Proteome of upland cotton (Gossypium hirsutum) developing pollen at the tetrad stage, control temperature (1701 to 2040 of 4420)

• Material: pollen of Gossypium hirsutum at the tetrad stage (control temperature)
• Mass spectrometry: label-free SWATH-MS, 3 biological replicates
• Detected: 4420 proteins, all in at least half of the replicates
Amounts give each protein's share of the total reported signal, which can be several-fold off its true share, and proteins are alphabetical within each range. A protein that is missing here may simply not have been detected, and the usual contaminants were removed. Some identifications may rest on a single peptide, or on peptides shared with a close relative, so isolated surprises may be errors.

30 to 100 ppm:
4-coumarate--CoA ligase 2-like (4CL1) [E4W5X7]; A0A1U8HHB1; A0A1U8HWI4; A0A1U8IMB3; A0A1U8IWW2; A0A1U8JA90; A0A1U8JEW0; A0A1U8JQF1; A0A1U8K0C8; A0A1U8K544; A0A1U8K5U9; A0A1U8KAU0; A0A1U8KEC7; A0A1U8KRE3; A0A1U8KYQ0; A0A1U8LAG4; A0A1U8LQ20; A0A1U8M0V9; A0A1U8M0W3; A0A1U8MBL0.
A0A1U8MII5; A0A1U8MSU2; A0A1U8MVA2; A0A1U8N438; A0A1U8N499; A0A1U8N4X3; A0A1U8N506; A0A1U8NDR5; A0A1U8NDY4; A0A1U8NH64; A0A1U8NJ60; A0A1U8NKG7; A0A1U8NMS3; A0A1U8NUQ1; A0A1U8PHU5; A0A1U8PJK4; A0A1U8PK19; A0A1U8PL79; A0A1U8PM91; A0A1U8PWL4.
Actin depolymerizing factor 4 (ADF4) [A1XJ47]; Mitochondrial aldehyde dehydrogenase (ALDH) [L7UVE5]; AT-hook motif nuclear-localized protein (AT1) [A7TUG5]; ATP synthase protein MI25 (atp4) [S4SKT0]; Caffeoyl CoA O-methyltransferase 2 (CCoAMOT2) [E3NZI8]; Cytochrome b (cob) [S4SJ63]; Cytochrome c oxidase subunit 2 (cox2) [M1G317]; Trihelix transcription factor (GT1) [A0A218KFA7]; Sucrose synthase (I1T4T6); Exocyst complex component SEC10-like (I3NMV3); 17.5 kDa class I heat shock protein-like (LMWHSP2) [A8WCV1]; Acyl-coenzyme A oxidase (LOC107886061) [E9L0E1]; Delta-1-pyrroline-5-carboxylate dehydrogenase 12A1, mitochondrial (LOC107886127) [A0A1U8HQ92]; DNA-directed RNA polymerases II and IV subunit 5A-like (LOC107886254) [A0A1U8HHN8]; Mitochondrial import receptor subunit TOM20 (LOC107886464) [A0A1U8HIK2]; Glutathione reductase (LOC107887195) [A0A1U8HLC7]; Pectinesterase (LOC107888029) [A0A1U8HNV2]; Replication protein A 32 kDa subunit A isoform X2 (LOC107888376) [A0A1U8HVH9]; Exo-poly-alpha-D-galacturonosidase (LOC107889531) [A0A1U8HZU9]; Protein MODIFIER OF SNC1 11 (LOC107889729) [A0A1U8I0M4].
Uncharacterized protein LOC107890556 (LOC107890556) [A0A1U8HWX6]; Cytochrome b5 (LOC107890563) [A0A1U8I495]; Acyl-coenzyme A oxidase 4, peroxisomal (LOC107890952) [A0A1U8I5N5]; Transcription initiation factor IIB-2 (LOC107891319) [A0A1U8HZY2]; Bifunctional 3-dehydroquinate dehydratase/shikimate dehydrogenase, chloroplastic (LOC107891874) [A0A1U8I213]; Universal stress protein PHOS34 (LOC107891918) [A0A1U8I274]; Enhancer of mRNA-decapping protein 4 (LOC107891943) [A0A1U8I299]; Aldose 1-epimerase (LOC107892067) [A0A1U8I2S0]; Altered inheritance of mitochondria protein 32-like (LOC107892129) [A0A1U8I304]; Glyceraldehyde-3-phosphate dehydrogenase (LOC107892188) [A0A1U8I389]; Ras-related protein RABB1b (LOC107892242) [A0A1U8IAG0]; Uncharacterized protein isoform X2 (LOC107892479) [A0A1U8I9X6]; Large ribosomal subunit protein uL3c (LOC107893116) [A0A1U8ICL1]; Calreticulin (LOC107893231) [A0A1U8I634]; PI-PLC X domain-containing protein At5g67130 (LOC107894277) [A0A1U8IF93]; Cysteine synthase (LOC107894720) [A0A1U8IB80]; ER membrane protein complex subunit 2 (LOC107894762) [A0A1U8IB79]; LOW QUALITY PROTEIN: probable aldo-keto reductase 1 (LOC107894822) [A0A1U8IBN7]; Monocopper oxidase-like protein SKU5 (LOC107896511) [A0A1U8IGC4]; 14-3-3-like protein GF14 iota (LOC107896576) [A0A1U8ILK6].
T-complex protein 1 subunit alpha (LOC107896765) [A0A1U8IHH1]; Shikimate O-hydroxycinnamoyltransferase (LOC107896899) [A0A1U8IHV5]; Heat shock 70 kDa protein 14 (LOC107897244) [A0A1U8IQG5]; Malic enzyme (LOC107897353) [A0A1U8IJD8]; ESCRT-related protein CHMP1B (LOC107897361) [A0A1U8IQY9]; Protein FLX-like 3 (LOC107897388) [A0A1U8IJJ0]; Oligouridylate-binding protein 1B isoform X1 (LOC107897416) [A0A1U8IR57]; Proteasome subunit alpha type (LOC107897671) [A0A1U8IQH9]; Uncharacterized protein isoform X5 (LOC107898974) [A0A1U8IUE7]; Branched-chain-amino-acid aminotransferase (LOC107898986) [A0A1U8IPL5]; Protein MODIFIER OF SNC1 11-like isoform X1 (LOC107899259) [A0A1U8IQN5]; Carboxypeptidase (LOC107899384) [A0A1U8IR32]; Uncharacterized protein isoform X2 (LOC107899439) [A0A1U8IRB0]; Threonine dehydratase (LOC107899512) [A0A1U8IRN2]; Protoporphyrinogen oxidase (LOC107899705) [A0A1U8ISB2]; Mitochondrial import receptor subunit TOM20 (LOC107899722) [A0A1U8ISD8]; SNW/SKI-interacting protein A (LOC107899967) [A0A1U8ISZ8]; Clathrin heavy chain (LOC107900528) [A0A1U8IZ45]; Transcription factor bHLH91 (LOC107900569) [A0A1U8IZB5]; HECT-type E3 ubiquitin transferase (LOC107900609) [A0A1U8IUH3].
Cytochrome c oxidase subunit 6b-1 isoform X1 (LOC107900776) [A0A1U8J176]; RGG repeats nuclear RNA binding protein A (LOC107900808) [A0A1U8J093]; Autophagy-related protein 3 (LOC107900819) [A0A1U8J0A8]; Uncharacterized protein isoform X1 (LOC107900905) [A0A1U8IVQ9]; Nucleolin 1 (LOC107900963) [A0A1U8J1Z8]; 60S ribosomal protein L28-2-like (LOC107901137) [A0A1U8IWK6]; Profilin (LOC107901159) [A0A1U8IWU5]; Mitochondrial import inner membrane translocase subunit TIM17-2 (LOC107901515) [A0A1U8J348]; beta-glucosidase (LOC107901787) [Q7XAS3]; Glutamyl-tRNA(Gln) amidotransferase subunit A, chloroplastic/mitochondrial (LOC107903351) [A0A1U8J3D0]; 21 kDa protein (LOC107903729) [A0A1U8J4V0]; 2-isopropylmalate synthase (LOC107903771) [A0A1U8J9T3]; Protein BTR1 isoform X3 (LOC107904167) [A0A1U8JB94]; Nucleolar and coiled-body phosphoprotein 1 (LOC107904306) [A0A1U8J6Z7]; ERAD-associated E3 ubiquitin-protein ligase component HRD3A (LOC107904686) [A0A1U8JEC7]; Protein M7 (LOC107904778) [A0A1U8JDI2]; Long chain acyl-CoA synthetase 9, chloroplastic (LOC107905012) [A0A1U8J9N1]; GEM-like protein 1 (LOC107905065) [A0A1U8J9W3]; Neutral ceramidase (LOC107905649) [A0A1U8JHP0]; Inositol-1-monophosphatase (LOC107905686) [A0A1U8JGV2].
UPF0047 protein YjbQ (LOC107905710) [A0A1U8JC93]; Ras-related protein RABB1c (LOC107905740) [A0A1U8JI07]; methionine S-methyltransferase (LOC107906306) [A0A1U8JEK1]; Protein RAE1 (LOC107906437) [A0A1U8JKS6]; Thiol protease aleurain (LOC107907097) [A0A1U8JHL5]; GDP-L-fucose synthase (LOC107907461) [A0A1U8JJ79]; Transcription factor Pur-alpha 1 (LOC107907528) [A0A1U8JJI7]; Complex III subunit 9 (LOC107908697) [A0A1U8JMB3]; Splicing factor 3A subunit 2 (LOC107908741) [A0A1U8JMI3]; Probable cysteine protease RD21B (LOC107908889) [A0A1U8JN11]; CBS domain-containing protein CBSX2, chloroplastic (LOC107908892) [A0A1U8JTR8]; Guanosine nucleotide diphosphate dissociation inhibitor (LOC107908928) [A0A1U8JSG3]; Nicotinamidase 2 (LOC107909030) [A0A1U8JUD1]; NHP2-like protein 1 (LOC107909217) [A0A1U8JPH3]; aldehyde dehydrogenase (NAD(+)) (LOC107909633) [A0A1U8JVD6]; Outer mitochondrial transmembrane helix translocase isoform X3 (LOC107910051) [A0A1U8JWZ0]; Cysteine proteinase 15A (LOC107910208) [A0A1U8JYV3]; Cytochrome b5 (LOC107910311) [A0A1U8JZ88]; 60S ribosomal protein L30 (LOC107911648) [A0A1U8JXL1]; LOW QUALITY PROTEIN: developmentally-regulated G-protein 3 (LOC107911653) [A0A1U8K358].
UDP-glucose 6-dehydrogenase (LOC107911831) [D2D2Z2]; (+)-cis,trans-nepetalactol synthase NEPS2 (LOC107912149) [A0A1U8K3Z9]; Histone chaperone ASF1B (LOC107912764) [A0A1U8K6F8]; Single-stranded DNA-binding protein (LOC107913171) [A0A1U8K3V4]; Branched-chain-amino-acid aminotransferase (LOC107913347) [A0A1U8K8V4]; Acyl-coenzyme A oxidase (LOC107913657) [A0A1U8KA08]; Uncharacterized protein isoform X2 (LOC107913678) [A0A1U8KB20]; Transducin/WD40 repeat-like superfamily protein (LOC107914162) [A0A1U8KBY7]; Isocitrate dehydrogenase [NADP] (LOC107914238) [A0A1U8K7U6]; Cyclic phosphodiesterase-like (LOC107914246) [A0A1U8KD45]; 50S ribosomal protein L7/L12 (LOC107914346) [A0A1U8KDJ0]; Protein SGT1 homolog (LOC107914611) [A0A1U8KEP7]; Probable aldo-keto reductase 2 (LOC107914717) [A0A1U8K9N6]; Mitochondrial import inner membrane translocase subunit Tim21 (LOC107915027) [A0A1U8KFX3]; Major pollen allergen Bet v 1-A (LOC107915089) [A0A1U8KB28]; Protein NETWORKED 2D (LOC107915336) [A0A1U8KGZ7]; Ribosomal protein S1, mitochondrial (LOC107915778) [A0A1U8KD62]; Eukaryotic translation initiation factor 6 (LOC107915784) [A0A1U8KD97]; Uncharacterized protein At1g28695 (LOC107915986) [A0A1U8KDR8]; Beta-fructofuranosidase, insoluble isoenzyme CWINV1 (LOC107916374) [A0A1U8KJJ5].
Uncharacterized protein isoform X2 (LOC107916439) [A0A1U8KFM8]; Peptide-N4-(N-acetyl-beta- glucosaminyl)asparagine amidase A (LOC107917818) [A0A1U8KPJ5]; BAHD acyltransferase DCR isoform X1 (LOC107917823) [A0A1U8KJL6]; GrpE protein homolog (LOC107917858) [A0A1U8KJS4]; Aldehyde dehydrogenase (LOC107917888) [A0A1U8KP45]; MFP1 attachment factor 1 (LOC107918069) [A0A1U8KPZ4]; UPF0678 fatty acid-binding protein-like protein At1g79260 (LOC107918277) [A0A1U8KQL0]; 65-kDa microtubule-associated protein 1-like (LOC107919533) [A0A1U8KTY9]; Polyadenylate-binding protein RBP45C-like (LOC107919834) [A0A1U8KQG4]; Secretory carrier-associated membrane protein (LOC107920007) [A0A1U8KVB9]; RING-type E3 ubiquitin transferase (LOC107920031) [A0A1U8KW72]; adenylate kinase (LOC107920102) [A0A1U8KVQ6]; Transmembrane emp24 domain-containing protein p24delta9 (LOC107920188) [A0A1U8KW08]; COP9 signalosome complex subunit 6 (LOC107920323) [A0A1U8KSN4]; Vacuolar protein sorting-associated protein 53 A-like (LOC107920334) [A0A1U8KWN0]; Ankyrin-1 isoform X3 (LOC107920489) [A0A1U8KTE1]; Cell division protein FtsZ homolog 1, chloroplastic (LOC107920641) [A0A1U8KU08]; 40S ribosomal protein S13 (LOC107920890) [A0A1U8KZJ7]; Mitochondrial import inner membrane translocase subunit TIM50 (LOC107921018) [A0A1U8KZ62]; Villin-2 (LOC107921145) [A0A1U8KZJ4].
Heat shock cognate protein 80 (LOC107922010) [A0A1U8L2S8]; Uridine kinase (LOC107922201) [A0A1U8KYT7]; MFP1 attachment factor 1 (LOC107922546) [A0A1U8L427]; 14-3-3-like protein (LOC107922638) [A0A1U8L0Q2]; Peptidyl-prolyl cis-trans isomerase (LOC107922811) [A0A1U8L5R6]; Probable methyltransferase PMT26 (LOC107923108) [A0A1U8L603]; UBA domain-containing protein (LOC107924383) [A0A1U8L6S3]; Glucose-1-phosphate adenylyltransferase (LOC107924422) [B6RQ84]; Outer envelope pore protein 37, chloroplastic (LOC107924516) [A0A1U8LAT7]; Pyruvate kinase (LOC107924635) [A0A1U8L7S3]; TPR repeat-containing thioredoxin TDX (LOC107924667) [A0A1U8LC25]; Monothiol glutaredoxin-S17 (LOC107925211) [A0A1U8LD85]; Ras-related protein RABH1b (LOC107926324) [A0A1U8MJS6]; Activator of Hsp90 ATPase AHSA1-like N-terminal domain-containing protein (LOC107926331) [A0A1U8LHK4]; 40S ribosomal protein S8 (LOC107926334) [A0A1U8LDG7]; 50S ribosomal protein L12, chloroplastic (LOC107926542) [A0A1U8LE92]; Proteasome subunit beta (LOC107926569) [A0A1U8LEC4]; Translationally-controlled tumor protein homolog (LOC107927290) [A0A1U8LKZ2]; Probable transcription factor PosF21 (LOC107927491) [A0A1U8LKS8]; 60S ribosomal protein L5 isoform X2 (LOC107927517) [A0A1U8LLN0].
Uricase (LOC107927605) [A0A1U8LHV1]; Translocon-associated protein subunit alpha (LOC107927996) [A0A1U8LN77]; phosphoribosylamine--glycine ligase (LOC107928244) [A0A1U8LK70]; Eukaryotic translation initiation factor 3 subunit B (LOC107928605) [A0A1U8LPI0]; 14 kDa zinc-binding protein (LOC107928675) [A0A1U8LLD6]; NADH dehydrogenase [ubiquinone] flavoprotein 1, mitochondrial (LOC107928685) [A0A1U8LQF8]; DUF7081 domain-containing protein (LOC107929117) [A0A1U8LN15]; Uncharacterized protein (LOC107929141) [A0A1U8LN07]; Protein RNA-directed DNA methylation 3-like (LOC107929148) [A0A1U8LS09]; 3-isopropylmalate dehydratase large subunit, chloroplastic (LOC107929168) [A0A1U8LN41]; Transmembrane emp24 domain-containing protein p24beta3 (LOC107929172) [A0A1U8LNC1]; Uncharacterized protein isoform X2 (LOC107929365) [A0A1U8LSR0]; Uncharacterized protein (LOC107929474) [A0A1U8LT58]; Probable envelope ADP,ATP carrier protein, chloroplastic (LOC107930153) [A0A1U8LVF8]; Nuclear mitotic apparatus protein 1 isoform X1 (LOC107930391) [A0A1U8LWB7]; 3-isopropylmalate dehydratase large subunit, chloroplastic isoform X1 (LOC107930430) [A0A1U8LWG0]; Peroxisome biogenesis protein 5 isoform X4 (LOC107931126) [A0A1U8LV47]; Heterogeneous nuclear ribonucleoprotein 1 (LOC107932143) [A0A1U8M200]; Peptide-methionine (R)-S-oxide reductase (LOC107932150) [A0A1U8LYC4]; Saposin B-type domain-containing protein (LOC107932267) [A0A1U8M2E6].
Ferredoxin (LOC107932487) [A0A1U8LZM9]; Microtubule-associated protein RP/EB family member 1C (LOC107932538) [A0A1U8M3E3]; Protein tas (LOC107933120) [A0A1U8M1T7]; Purple acid phosphatase (LOC107933267) [A0A1U8M2A3]; UMP-CMP kinase (LOC107933299) [A0A1U8M2E8]; glucan endo-1,3-beta-D-glucosidase (LOC107934459) [A0A1U8M6D8]; Tropinone reductase homolog At5g06060 (LOC107934541) [A0A1U8M6R8]; Ras-related protein RABF1 (LOC107934553) [A0A1U8MAB5]; TRAF-type domain-containing protein (LOC107934781) [A0A1U8MB44]; Protein TIC110, chloroplastic (LOC107935075) [A0A1U8MBZ4]; Dihydrolipoamide acetyltransferase component of pyruvate dehydrogenase complex (LOC107935162) [A0A1U8MCC4]; Uncharacterized protein At2g39795, mitochondrial (LOC107935333) [A0A1U8MCV8]; Adrenodoxin-like protein 2, mitochondrial (LOC107935816) [A0A1U8MAQ7]; Aspartokinase (LOC107935849) [A0A1U8MEF8]; Cell division cycle 5-like protein (LOC107936763) [A0A1U8MHE0]; Cytochrome b-c1 complex subunit 6 (LOC107936989) [A0A1U8MEK6]; Superoxide dismutase [Cu-Zn] (LOC107937143) [D2D329]; 60S ribosomal protein L13 (LOC107937314) [A0A0U1WT61]; L-ascorbate oxidase homolog (LOC107937572) [A0A1U8MK72]; methylcrotonoyl-CoA carboxylase (LOC107938005) [A0A1U8MI87].
Mitochondrial dicarboxylate/tricarboxylate transporter DTC (LOC107938355) [A0A1U8MJK8]; Pyruvate dehydrogenase E1 component subunit beta (LOC107938475) [A0A1U8MNM6]; Glycoprotease 2 (LOC107938720) [A0A1U8MPA9]; BAG family molecular chaperone regulator 4 isoform X1 (LOC107938962) [A0A1U8MQ56]; Uncharacterized protein isoform X2 (LOC107939206) [A0A1U8MR44]; anthranilate phosphoribosyltransferase (LOC107939302) [A0A1U8MMS0]; 26S proteasome non-ATPase regulatory subunit 14 homolog (LOC107940325) [A0A1U8MUL2]; Nuclear pore protein (LOC107940523) [A0A1U8MRK5]; Small ribosomal subunit protein uS17c (LOC107941084) [A0A1U8MTA7]; Ras GTPase-activating protein-binding protein 2-like (LOC107941344) [A0A1U8MXX6]; Polyadenylate-binding protein (LOC107941535) [A0A1U8MYA2]; Metacaspase-9 (LOC107941590) [A0A1U8MUZ6]; NEDD8-activating enzyme E1 catalytic subunit (LOC107941834) [A0A1U8MZF2]; Protein phosphatase inhibitor 2 isoform X1 (LOC107941846) [A0A1U8MZG6]; ubiquitinyl hydrolase 1 (LOC107941977) [A0A1U8MWA9]; Protein SGT1 homolog (LOC107942356) [A0A1U8MXD4]; Coiled-coil-helix-coiled-coil-helix domain-containing protein 10, mitochondrial isoform X1 (LOC107942388) [A0A1U8MXK5]; Eukaryotic translation initiation factor (LOC107942481) [A0A1U8MXS2]; 3-oxoacyl-[acyl-carrier-protein] synthase I, chloroplastic (LOC107942640) [A0A1U8N222]; Pyruvate kinase (LOC107942814) [A0A1U8N2G9].
DUF21 domain-containing protein At4g14240 (LOC107942828) [A0A1U8MZ06]; 60S ribosomal protein L13a-4 (LOC107942921) [A0A1U8N2W4]; Haloacid dehalogenase-like hydrolase domain-containing protein Sgpp isoform X2 (LOC107943055) [A0A1U8N399]; Chloroplast envelope quinone oxidoreductase homolog (LOC107943452) [A0A1U8N4D8]; LOW QUALITY PROTEIN: probable aldo-keto reductase 1 (LOC107943991) [A0A1U8N654]; Glucose-1-phosphate adenylyltransferase (LOC107944132) [A0A1U8N2Y0]; Cell division cycle protein 48 homolog (LOC107944187) [A0A1U8N3A7]; Transmembrane emp24 domain-containing protein p24delta4 (LOC107945114) [A0A1U8N665]; PB1 domain-containing protein (LOC107945172) [A0A1U8N5Z4]; Ras-related protein RABD1 (LOC107945199) [A0A1U8N9K1]; assimilatory sulfite reductase (ferredoxin) (LOC107945202) [A0A1U8N657]; 50S ribosomal protein L25 (LOC107945300) [A0A1U8N6K8]; Probable acyl-activating enzyme 18, peroxisomal isoform X1 (LOC107945518) [A0A1U8N7V9]; Phosphomannomutase (LOC107945654) [A0A1U8NB84]; U6 snRNA-associated Sm-like protein LSm4 (LOC107946085) [A0A1U8NCT6]; Probable peroxygenase 4 (LOC107946288) [A0A1U8NAK8]; cysteine--tRNA ligase (LOC107947024) [A0A1U8NDD7]; Protein SEH1 (LOC107947110) [A0A1U8NGS9]; phosphoglucomutase (alpha-D-glucose-1,6-bisphosphate-dependent) (LOC107947290) [A0A1U8NED5]; Activator of 90 kDa heat shock protein ATPase homolog (LOC107948477) [A0A1U8NKW6].
Translocon-associated protein subunit beta (LOC107948528) [A0A1U8NIA6]; Mitochondrial uncoupling protein 1 (LOC107948862) [A0A1U8NJI8]; Probable uridine nucleosidase 2 isoform X1 (LOC107948972) [A0A1U8NM79]; Protein THYLAKOID FORMATION1, chloroplastic (LOC107948994) [A0A1U8NJZ8]; monodehydroascorbate reductase (NADH) (LOC107949020) [A0A1U8NJB7]; 50S ribosomal protein L12, chloroplastic (LOC107949073) [A0A1U8NJU6]; 40S ribosomal protein S6 (LOC107949142) [A0A1U8NKI8]; peptide-methionine (S)-S-oxide reductase (LOC107949682) [A0A1U8NLM1]; 60S ribosomal protein L9 (LOC107950119) [A0A1U8NQN0]; Glutelin type-D 1 (LOC107950292) [A0A1U8NNL8]; Eukaryotic translation initiation factor 3 subunit G (LOC107950321) [A0A1U8NRD0]; RNA polymerase II transcriptional coactivator KELP (LOC107950772) [A0A1U8NTD0]; ATP-dependent 6-phosphofructokinase (LOC107951697) [A0A1U8NTK7]; Ubiquitin carboxyl-terminal hydrolase (LOC107951863) [A0A1U8NWQ5]; aminocyclopropanecarboxylate oxidase (LOC107952577) [A0A1U8NWE4]; Kanadaptin isoform X3 (LOC107952821) [A0A1U8NZJ8]; Dolichyl-diphosphooligosaccharide--protein glycosyltransferase subunit 2 (LOC107952893) [A0A1U8P049]; Histone H2A (LOC107953195) [A0A1U8P0Q5]; Ketol-acid reductoisomerase, chloroplastic (LOC107953339) [A0A1U8P1M0]; Succinate dehydrogenase assembly factor 2, mitochondrial (LOC107953591) [A0A1U8NZP0].
Ribosomal protein L15 (LOC107953634) [A0A1U8P2A4]; glucan endo-1,3-beta-D-glucosidase (LOC107953786) [A0A1U8P0E5]; Signal recognition particle receptor subunit alpha-like (LOC107953791) [A0A1U8P0F4]; Rhodanese-like/PpiC domain-containing protein 12, chloroplastic isoform X3 (LOC107954318) [A0A1U8P532]; Uncharacterized protein isoform X1 (LOC107954384) [A0A1U8P2H8]; Wound-induced basic protein-like (LOC107954677) [A0A1U8P3K1]; 14-3-3-like protein GF14 psi (LOC107954763) [A0A1U8P3X2]; 2-oxoglutarate-dependent dioxygenase DAO (LOC107954857) [A0A1U8P485]; Ferredoxin-2, mitochondrial (LOC107954979) [A0A1U8P782]; glucan endo-1,3-beta-D-glucosidase (LOC107955062) [A0A1U8P562]; Tropinone reductase homolog At5g06060 (LOC107955135) [A0A1U8P7Y2]; Adenylosuccinate lyase (LOC107955158) [A0A1U8P576]; Cytochrome P450 704C1 isoform X2 (LOC107957296) [A0A1U8PDD3]; Uncharacterized oxidoreductase At4g09670 (LOC107957509) [A0A1U8PE09]; COP9 signalosome complex subunit 4 (LOC107957569) [A0A1U8PBN1]; Floral homeotic protein PMADS 1-like (LOC107957589) [U5L214]; Phosphoglycerate mutase-like protein 1 (LOC107957852) [A0A1U8PFD6]; 50S ribosomal protein L31 (LOC107957961) [A0A1U8PD10]; HMA domain-containing protein (LOC107958585) [A0A1U8PFA1]; 40S ribosomal protein S27 (LOC107958670) [A0A1U8PFR3].
Nuclear pore complex protein NUP43 (LOC107958677) [A0A1U8PFL5]; Vacuolar protein sorting-associated protein 32 homolog 2-like (LOC107958732) [A0A1U8PIN2]; Brefeldin A-inhibited guanine nucleotide-exchange protein 5 (LOC107958811) [A0A1U8PGA0]; Nucleoid-associated protein At2g24020, chloroplastic (LOC107958943) [A0A1U8PJ74]; Vacuolar protein sorting-associated protein 20 homolog 1 (LOC107959626) [A0A1U8PLK0]; Spliceosome-associated protein 130 A (LOC107959892) [A0A1U8PK48]; UDP-glucose iridoid glucosyltransferase (LOC107960024) [A0A1U8PKJ9]; Acetyltransferase component of pyruvate dehydrogenase complex (LOC107960303) [A0A1U8PLQ0]; Ras-related protein RABA1c (LOC107960440) [A0A1U8PPL1]; Beta-glucosidase 44 (LOC107961272) [A0A1U8PP29]; Mitotic spindle checkpoint protein MAD1 isoform X1 (LOC107961827) [A0A1U8PQM1]; Aminomethyltransferase (LOC107962001) [A0A1U8PRA0]; cyclin-dependent kinase (LOC107962177) [A0A1U8PS00]; SNW/SKI-interacting protein A (LOC107962732) [A0A1U8PWG4]; AT-hook motif nuclear-localized protein (LOC107963659) [A0A1U8PZ65]; GMP synthase [glutamine-hydrolyzing] (LOC107963780) [A0A1U8PZN0]; Signal peptidase complex subunit 3 (LOC107963871) [A0A1U8PXK0]; Non-specific lipid-transfer protein (LTP3L) [A0A2H4C3Y8]; Peroxidase (POX6) [C9WF06]; S4SGL9.